## Caenorhabditis elegans Peptidyl-prolyl cis-trans isomerase 11 (cyn-11) [P52018]

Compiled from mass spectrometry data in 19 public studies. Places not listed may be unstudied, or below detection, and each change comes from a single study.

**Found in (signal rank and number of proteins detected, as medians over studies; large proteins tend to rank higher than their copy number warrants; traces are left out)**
- embryo: no. 1100 of 1900 (1 study)
- whole organism: no. 2000 of 5100 (3 studies, 1600 to 2500)
- gonad: no. 1600 of 2500 (1 study)
- whole body: no. 2400 of 5100 (5 studies, 1900 to 2800)
- larva: no. 2200 of 3300 (1 study)
- young adult: no. 2900 of 4900 (1 study)
- whole animal: no. 3400 of 5000 (3 studies, 2100 to 3900)
- L4 larva: no. 3900 of 6000 (1 study)

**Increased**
- single whole adult Caenorhabditis elegans worms | adult day 10 vs adult day 1 | quantified only in Day 10 (n=10)
- insoluble protein aggregates from Caenorhabditis elegans | day 6 vs day 0, wild type | 2.4x (n=3)
- whole 4-day-old adult Caenorhabditis elegans EG1285 unc-47p::GFP GABAergic reporter worms | 200 µg/mL silica nanoparticles vs water mock control | 1.5x (n=6)

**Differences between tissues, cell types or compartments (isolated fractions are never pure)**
- Caenorhabditis elegans | gonad vs intestine, single-worm tissue | 8.8x higher (n=6)